Title: Saccharomyces cerevisiae HSV2 SVP1-like protein 2 [P50079]

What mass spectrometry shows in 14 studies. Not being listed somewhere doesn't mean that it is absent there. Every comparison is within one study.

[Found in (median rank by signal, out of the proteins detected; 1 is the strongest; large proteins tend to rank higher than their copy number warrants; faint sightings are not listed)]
cultured cells	rank 2300 of 3900 (11 studies, middle half 2100 to 2400)

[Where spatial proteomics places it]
endosome	yeast cells

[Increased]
Saccharomyces cerevisiae chemostat cultures at dilution rate 0.2 per hour | nitrogen limitation (C/N 30) vs carbon limitation | 1.7× (n=2)
Saccharomyces cerevisiae chemostat cultures at dilution rate 0.2 per hour | nitrogen limitation (C/N 50) vs carbon limitation | 2.2× (n=2)
Saccharomyces cerevisiae chemostat cultures at dilution rate 0.2 per hour | nitrogen limitation (C/N 115) vs carbon limitation | 2.4× (n=2)

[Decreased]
whole cells of Saccharomyces cerevisiae strain BY4741 | oleate vs glucose as carbon source | 1.7× (n=4)

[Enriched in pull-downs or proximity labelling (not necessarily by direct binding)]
anti-HA pull-downs from Saccharomyces cerevisiae cell lysates | HA-PUB1 WT pull-down vs background control pull-down | 3.5× (n=5)